Title: dhrs11 (Dehydrogenase/reductase (SDR family) member 11), Xenopus tropicalis

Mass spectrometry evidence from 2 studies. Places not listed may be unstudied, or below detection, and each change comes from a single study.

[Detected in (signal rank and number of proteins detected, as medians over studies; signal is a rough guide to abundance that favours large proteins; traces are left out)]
- embryo | no. 650 of 1900 (1 study)
- back skin | no. 1400 of 2100 (1 study)
- toe tip | no. 1600 of 2300 (1 study)